**Daphnia magna APZ42_032630 – 40S ribosomal protein S25**

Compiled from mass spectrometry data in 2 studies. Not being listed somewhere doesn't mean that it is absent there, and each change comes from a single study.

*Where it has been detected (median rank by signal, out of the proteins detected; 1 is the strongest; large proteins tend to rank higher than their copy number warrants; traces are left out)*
  whole body — no. 58 of 4400 (1 study)
  gut — no. 66 of 5000 (1 study)
  whole organism — no. 180 of 2300 (1 study)